# PA14_07200 (Uncharacterized protein), Pseudomonas aeruginosa

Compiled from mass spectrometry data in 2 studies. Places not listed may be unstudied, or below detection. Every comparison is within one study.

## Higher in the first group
• Pseudomonas aeruginosa UCBPP-PA14 cells in MOPS minimal medium | 24 h carbon starvation (after nitrogen starvation) vs 48 h nitrogen starvation | 1.6-fold (n=4)
• Pseudomonas aeruginosa PA14 liquid cultures | 10 h vs 1 h of growth | 2.4-fold (n=4)

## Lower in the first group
• Pseudomonas aeruginosa UCBPP-PA14 cells in MOPS minimal medium | nutrient-replete growth vs 48 h nitrogen starvation | 180-fold (n=4)
• Pseudomonas aeruginosa PA14 liquid cultures | 3 h vs 1 h of growth | 2.1-fold (n=4)